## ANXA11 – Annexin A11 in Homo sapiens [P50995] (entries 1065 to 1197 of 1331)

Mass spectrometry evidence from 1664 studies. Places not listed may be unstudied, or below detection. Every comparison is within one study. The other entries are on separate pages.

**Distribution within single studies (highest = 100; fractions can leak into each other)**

  BV-173 cells cell surface 100, SUP-B15 cells cell surface 82, BEL-1 cells cell surface 76, TOM-1 cells cell surface 69, down to EBV B lymphoblastoid cells cell surface 26
  HL-60 cells 100, SKM-1 cells 94, KG-1 cells 90, ME-1 cells 82, down to EOL-1 cells 30
  A375 cells 100, SK-MEL-1 cells 85, RPMI-7951 cells 84, SH-4 cells 57, down to SK-MEL-3 cells 31
  COG-LL-394h cells 100, TALL-104 cells 78, NALL-1 cells 66, MHH-CALL-4 cells 64, down to ALL-PO cells 29
  MDA-MB-231 cells extracellular vesicles 100, MCF7 cells extracellular vesicles 100, ZR-75 cells extracellular vesicles 52, MDA-MB-453 cells extracellular vesicles 13
  COR-L24 cells 100, SU.86.86 cells 47, KYSE-270 cells 33, TT cells 26
  AsPC-1 cells 100, Hs 766T cells 61, PL45 cells 54, MIA PaCa-2 cells 29
  foreskin fibroblasts 100, embryonic stem cells 16, 2102Ep cells 10
  SK-BR-3 cells membranes 100, Caco-2 cells membranes 83, PNT2 cells membranes 20
  NUGC cells 100, MKN cells 77, HFE cells 35
  HUVEC 100, iPSC-derived endothelial cells 78, induced pluripotent stem cells 25
  fractions of trophectoderm stem cells: extracellular vesicles 100, whole 52, nanovesicles 3
  CAL-33 cells 100, Jurkat cells 54, SK-N-AS cells 39, HEK293T cells 37
  RPE1 cells 100, U2OS cells 81, HCT116 cells 65, HEK293T cells 40
  SNU-387 cells 100, HLE cells 96, HuH-1 cells 96, PLC/PRF/5 cells 88, down to HepG2 cells 36
  NCI-H2030 cells 100, K562 cells 69, A431 cells 61, SK-MEL-147 cells 50, down to Jurkat cells 36
  HPAC cells 100, AsPC-1 cells 79, SW1990 cells 63, PANC-1 cells 50, down to MIA PaCa-2 cells 26
  SNU-387 cells 100, HLE cells 97, HuH-1 cells 97, PLC/PRF/5 cells 89, down to HepG2 cells 36
  NCI-H1437 cells culture medium 100, NCI-H1975 cells culture medium 85, NCI-H23 cells culture medium 15
  astrocytes 100, GIN31 cells 40, GIN28 cells 37, GIN8 cells 23
  astrocytes membranes 100, GIN28 cells membranes 58, GIN31 cells membranes 54, GIN8 cells membranes 36
  pancreatic stellate cells 100, PANC-1 and stellate cell co-culture 53, PANC-1 cells 47
  OVSAHO cells 100, SK-OV-3 cells 66, KURAMOCHI cells 61, NIH:OVCAR-3 cells 52, down to A2780 cells 18
  K562 cells 100, NOMO-1 cells 91, MOLM-16 cells 32
  BT-549 cells 100, MDA-MB-231 cells 50, MCF10A cells 25
  fractions of aorta: whole extract 100, anion exchange late peak 52, anion exchange early peak 37
  fractions of aorta: whole extract 100, heparin cation exchange peak 92, anion exchange late peak 42
  fractions of MDA-MB-231 cells: small extracellular vesicles 100, large extracellular vesicles 52, motile vesicles 50, blebbisomes 34

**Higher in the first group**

  term vs second trimester gestation, in extracellular vesicles isolated from human amniotic fluid: 1.9-fold (n=6)
  1 month after liposomal amphotericin B treatment vs active disease before treatment, in plasma-derived extracellular vesicles from patients with visceral leishmaniasis: 3.9-fold (n=3, technical repeats)
  3 months after liposomal amphotericin B treatment vs active disease before treatment, in plasma-derived extracellular vesicles from patients with visceral leishmaniasis: 3.1-fold (n=3, technical repeats)
  7 days storage vs immediate processing, citrate tube, in large extracellular vesicles isolated from blood plasma of healthy adults: 3.4-fold (n=3)
  SARS-CoV infection vs mock, both vehicle-treated, in primary normal human bronchial epithelial cells (NHBE) grown in culture: 1.5-fold (n=6)
  SARS-CoV-2 infection vs mock, both vehicle-treated, in primary normal human bronchial epithelial cells (NHBE) grown in culture: 1.7-fold (n=6)
  BT-549 triple-negative breast cancer cells vs non-tumorigenic MCF-10A cells, in human BT-549 breast cancer cells vs human MCF-10A breast epithelial cells: 4.1-fold (n=9)
  RS-35d (20 µM, 24 h) vs DMSO vehicle, in human BxPC-3 pancreatic ductal adenocarcinoma cells: 3.6-fold (n=3)
  SARS-CoV-2 infection (24 h) vs mock, in human Calu-3 cells: 1.7-fold (n=3)
  Torin vs DMSO, in cultured human cells (FamC set): 1.3-fold (n=4)
  FBL knockdown vs scrambled control, 48 h, in cultured human cells: 1.4-fold (n=3)
  C7 (10 µM, 1 h) vs DMSO, both stimulated with bFGF, in human D425 medulloblastoma cells: 1.3-fold (n=3)
  embryoid body differentiation vs undifferentiated stem cells, in embryoid bodies differentiated from human HS980 embryonic stem cells vs human HS980 embryonic stem cells: 1.9-fold (n=3)
  neoplastic parenchyma vs histologically healthy acinar parenchyma, in microdissected parenchymal regions of pancreas from pancreatic ductal adenocarcinoma patients: 1.8-fold (n=9)
  gefitinib-resistant HCC827/GR vs parental HCC827, in human HCC827 lung adenocarcinoma cells: 2.2-fold (n=3)
  heat shock vs control, in crude chromatin fraction of human HEK293 cells: 2.4-fold (n=3)
  heat shock followed by recovery vs control, in crude chromatin fraction of human HEK293 cells: 2.3-fold (n=3)
  Httex1 72Q-GFP vs GFP alone, in urea-soluble insoluble fraction of human HEK293 cells transfected with huntingtin exon 1 constructs: 16-fold (n=3)
  MRPS27 knockout vs wild type, in human HEK293 cells: 2.1-fold (n=4)
  MRPS31 knockout vs wild type, in human HEK293 cells: 1.5-fold (n=4)
  chronic heat stress 39 °C for 4 days vs 37 °C, Hsp90β knockout, in human HEK293T cells: 1.5-fold (n=3)
  day 12 of hepatogenic differentiation vs day 0 undifferentiated, in human induced pluripotent stem cells undergoing hepatogenic differentiation: 2.7-fold (n=4)
  day 12 of HC3X differentiation vs day 0 undifferentiated, in human induced pluripotent stem cells undergoing hepatogenic differentiation: 2.1-fold (n=4)
  day 20 of HC3X differentiation vs day 0 undifferentiated, in human induced pluripotent stem cells undergoing hepatogenic differentiation: 2-fold (n=4)
  testosterone, follistatin and myokine cocktail combined vs untreated, in human embryonic stem cell-derived skeletal muscle myotubes (GENEA016 line) differentiated in culture: 1.6-fold (n=3)
  follistatin vs untreated, in human embryonic stem cell-derived skeletal muscle myotubes (GENEA016 line) differentiated in culture: 1.6-fold (n=3)
  ATRA (10 µM, 72 h) vs no ATRA, wild type, in human HL-60 cells: 1.5-fold (n=2)
  MERS-CoV infection (24 h) vs mock, in human Huh7 hepatoma cells: 1.4-fold (n=3)
  induced hepatocytes vs iPSCs, both control, in induced hepatocytes differentiated from human iPSCs in culture vs human induced pluripotent stem cells: 2.1-fold (n=5)
  FAM134A/B/C, TEX264 and CCPG1 quintuple knockout vs wild type, in day-12 induced neurons derived from human H9 embryonic stem cells: 1.5-fold (n=3)
  ATG12 knockout vs wild type, in day-12 induced neurons derived from human H9 embryonic stem cells: 1.7-fold (n=3)
  ATG12 knockout vs wild type, in human H9 embryonic stem cell-derived induced neurons at day 20 of differentiation: 1.3-fold (n=4)
  day 60 vs day 5 of maturation, wild type, in human iPSC-derived cardiomyocytes: 6.7-fold (n=3)
  iPSC-derived endothelial cells (day 21) vs undifferentiated iPSCs, in human iPSC-derived endothelial cells vs human induced pluripotent stem cells: 3.2-fold (n=3)
  day 17 of differentiation vs day 0, in human induced pluripotent stem cells differentiated into keratinocytes in culture: 4.4-fold (n=5)
  apical-out suspension culture vs Matrigel culture, both in differentiation medium for 6 days, in human jejunal enteroids derived from adult stem cells: 2.1-fold (n=4)
  ATP6V1E1 knockdown vs non-targeting control, in lysosomes isolated by Lyso-IP from human K562 CRISPRi cells (total lysosomal extract): 2-fold (n=3)
  differentiation day 1 (24 h) vs proliferating myoblasts (day -1), in immortalized human KM155C25 skeletal muscle satellite cells: 1.4-fold (n=3)
  differentiation day 2 (48 h) vs proliferating myoblasts (day -1), in immortalized human KM155C25 skeletal muscle satellite cells: 1.6-fold (n=3)
  differentiation day 3 (72 h) vs proliferating myoblasts (day -1), in immortalized human KM155C25 skeletal muscle satellite cells: 1.6-fold (n=3)
  differentiation day 4 (96 h) vs proliferating myoblasts (day -1), in immortalized human KM155C25 skeletal muscle satellite cells: 1.5-fold (n=3)
  severe alcohol-related hepatitis vs healthy liver, in RIPA-soluble protein fraction of human liver tissue: 3-fold (n=11)
  alcohol-related cirrhosis vs healthy liver, in RIPA-soluble protein fraction of human liver tissue: 2.3-fold (n=11)
  severe alcohol-related hepatitis vs healthy liver, in RIPA-insoluble protein fraction of human liver tissue: 2.2-fold (n=11)
  M1 macrophages vs monocytes, in monocyte-derived myeloid cells from healthy human blood donors vs monocytes from healthy human blood donors: 2.5-fold (n=3)
  M2 macrophages vs monocytes, in monocyte-derived myeloid cells from healthy human blood donors vs monocytes from healthy human blood donors: 2.7-fold (n=3)
  M2a vs M1 polarization, both in 2D culture, in human macrophages cultured on type I collagen: 1.9-fold (n=2)
  co-culture with neural progenitor cells vs spheroids alone, in human MCF-7 breast cancer cells FACS-sorted from 3D spheroids: 1.7-fold (n=4)
  tamoxifen-resistant (TAMR) vs parental, both serum-starved and unstimulated, in human MCF7 breast cancer cells: 7.8-fold (n=3)
  long-term estrogen-deprived (LTED) cells in their own estrogen-free medium vs parental cells in normal medium, in human MCF7 breast cancer cells: 1.5-fold (n=3)
  long-term estrogen deprivation vs parental regular medium, in human MCF7 breast cancer cells: 1.8-fold (n=3)
  palbociclib (7 days) vs DMSO, in serum-containing medium, in human MDA-MB-231 breast cancer cells: 1.6-fold (n=2)
  palbociclib (7 days) vs DMSO, serum-free medium for the last 24 h, in human MDA-MB-231 breast cancer cells: 1.5-fold (n=3)
  palbociclib (7 days) vs DMSO, in serum-free culture medium of human MDA-MB-231 breast cancer cells: 1.9-fold (n=3)
  MDA-MB-231 triple-negative breast cancer cells vs non-tumorigenic MCF-10A cells, in human MDA-MB-231 breast cancer cells vs human MCF-10A breast epithelial cells: 2-fold (n=9)
  interferon gamma (M1 polarisation) vs M-CSF-only control, in surface proteins of human monocyte-derived macrophages differentiated in culture from CD14+ blood monocytes: 2.4-fold (n=2)
  interleukin-4 (M2a polarisation) vs M-CSF-only control, in surface proteins of human monocyte-derived macrophages differentiated in culture from CD14+ blood monocytes: 5.1-fold (n=2)
  DNMT3L knockout vs wild type, in chromatin-enriched fraction of human H9 naive pluripotent stem cells: 1.5-fold (n=3)
  day 120 vs day 40 in hSYN1::dTomato+ neurons, in hSYN1::dTomato-positive cells FACS-sorted from telencephalic organoids grown from human H9 dual reporter stem cells: 1.4-fold (n=3)
  wheldone (1 µM, 24 h) vs DMSO, in human OVCAR3 ovarian cancer cells: 1.7-fold (n=3)
  pancreatic ductal adenocarcinoma vs normal, in formalin-fixed paraffin-embedded pancreas tissue from people: 1.6-fold (n=9)
  5 uM brequinar (7 days) vs DMSO, in human PaTu-8902 pancreatic cancer cells: 1.5-fold (n=3)
  PC3 prostate cancer cells vs benign RWPE-1 cells, both in MEM, in human PC3 prostate cancer cells vs human RWPE-1 benign prostate epithelial cells: 1.6-fold (n=3)
  METTL1 knockout vs control, in human prostate cancer cell line clones edited with CRISPR-Cas9: 1.5-fold (n=8)
  day 18 vs day 0 of neuronal induction, 2D culture, in human ReNcell neural stem cells differentiated into neurons: 1.3-fold (n=2)
  FT671 vs DMSO, undifferentiated, in human SH-SY5Y neuroblastoma cells: 1.7-fold (n=3)
  retinoic acid then retinoic acid plus TPA in 10% FBS for 6 days vs undifferentiated, in human SH-SY5Y neuroblastoma cells: 1.5-fold (n=3)
  retinoic acid then retinoic acid plus TPA in 3% FBS for 6 days vs undifferentiated, in human SH-SY5Y neuroblastoma cells: 2.1-fold (n=3)
  differentiation for 10 days vs undifferentiated, wild type, in human SH-SY5Y neuroblastoma cells: 2.3-fold (n=3)
  2 days after wounding vs 1 day after wounding, in full-thickness skin biopsies from leg wounds of healthy older adults: 1.4-fold (n=14)
  abrocitinib 4 weeks vs before treatment, lesional skin, in skin tape strips from adults with moderate-to-severe atopic dermatitis, abrocitinib arm: 1.6-fold (n=11)
  periprosthetic joint infection vs non-infectious arthroplasty failure, in sonicate fluid from arthroplasty components removed at revision surgery from people: 1.6-fold (n=24)
  FB23-2 (8 µM, 24 h) vs DMSO, in patient-derived SU-DIPGXIII diffuse midline glioma cells: 1.5-fold (n=3)
  SW620 vs SW480 cells, in human SW620 colorectal adenocarcinoma cells vs human SW480 colorectal adenocarcinoma cells: 1.6-fold (n=3)
  early-onset Alzheimer's disease vs age-matched cognitively unimpaired younger controls, in post-mortem middle temporal lobe grey matter from human donors: 1.7-fold (n=11)
  MVA infection (12 h) vs mock-infected (12 h), in PMA-differentiated human THP-1 macrophages: 1.4-fold (n=2)
  MVA infection with cytosine arabinoside (12 h) vs mock-infected (12 h), in PMA-differentiated human THP-1 macrophages: 1.3-fold (n=2)
  M1 polarisation (IFN-γ and LPS) vs unpolarised M0, in serum-free conditioned medium from PMA-differentiated human THP-1 macrophages: 1.5-fold (n=3)
  PMA-differentiated M0 macrophages vs undifferentiated THP-1 monocytes, in PMA-differentiated human THP-1 macrophages vs human THP-1 cells: 4.6-fold (n=3)
  temozolomide for 10 days vs untreated, in human U251 glioblastoma cells under continuous temozolomide treatment: 1.5-fold (n=5)
  reconditioning with whole blood vs decellularized, in tissue-engineered human veins: 1.8-fold (n=15)

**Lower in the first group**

  22Rv1 prostate cancer cells vs benign RWPE-1 cells, both in MEM, in human 22Rv1 prostate cancer cells vs human RWPE-1 benign prostate epithelial cells: 3.2-fold (n=3)
  dBET6-resistant vs parental, in human A1847 ovarian cancer cells: 1.7-fold (n=4)
  thalidomide-degrader-resistant vs parental, in human A1847 ovarian cancer cells: 1.9-fold (n=4)
  CR-1-31-B (10 nM, 36 h) vs DMSO, in human A375 melanoma cells: 1.8-fold (n=4)
  adrenocortical tumour vs normal adrenal tissue, in adrenal gland tissue from children: 1.7-fold (n=32)
  EBV infection (2 days) vs uninfected, in primary B cells isolated from human peripheral blood and cultured: 1.8-fold (n=3)
  EBV infection (4 days) vs uninfected, in primary B cells isolated from human peripheral blood and cultured: 2.2-fold (n=3)
  EBV infection (7 days) vs uninfected, in primary B cells isolated from human peripheral blood and cultured: 2-fold (n=3)
  EBV infection (14 days) vs uninfected, in primary B cells isolated from human peripheral blood and cultured: 1.6-fold (n=3)
  EBV infection (28 days) vs uninfected, in primary B cells isolated from human peripheral blood and cultured: 1.5-fold (n=3)
  COVID-19 patients vs healthy controls, in high-abundance-protein-depleted serum from adult humans: 1.8-fold (n=7)
  development group (neonates and infants) vs children and adults, in brain microvessels isolated from post-mortem human cortex: 2-fold (n=10)
  day 25 vs day 0 of differentiation, in human cerebral organoids derived from stem cells: 1.7-fold (n=4)
  day 43 vs day 0 of differentiation, in human cerebral organoids derived from stem cells: 2.1-fold (n=4)
  day 70 vs day 0 of differentiation, in human cerebral organoids derived from stem cells: 2.1-fold (n=4)
  day 120 vs day 0 of differentiation, in human cerebral organoids derived from stem cells: 1.9-fold (n=4)
  colon tumour vs non-tumour mucosa, in extracellular vesicles isolated from the interstitium of human colon tissue: 1.7-fold (n=10)
  L37AY40A mutant anastellin (30 µM, 24 h) vs untreated, in conditioned basal media from primary human coronary artery smooth muscle cells: 3.4-fold (n=3)
  cortical organoids (IDMA medium) vs undifferentiated iPSCs, in 10-week cortical organoids differentiated from human induced pluripotent stem cells vs human induced pluripotent stem cells (UCLiOO017-A-1 line): 6.1-fold (n=3)
  cortical organoids (BrainPhys medium) vs undifferentiated iPSCs, in 10-week cortical organoids differentiated from human induced pluripotent stem cells vs human induced pluripotent stem cells (UCLiOO017-A-1 line): 2.2-fold (n=3)
  Plasmax vs EMEM culture medium, in human CRL-1620 brain cancer cells: 1.8-fold (n=3)
  14 days of differentiation (PBS) vs undifferentiated, in human neural stem cells differentiated in culture for 14 days vs human neural stem cells in culture: 1.6-fold (n=3)
  30 days of differentiation vs undifferentiated stem cells, in human neocortex-derived neuroepithelial stem cell cultures: 1.6-fold (n=3)
  CSC-enriched spheroids in serum-free 3D culture vs adherent parental cells in serum-containing medium, in human HCT116 colorectal cancer cells: 1.8-fold (n=3)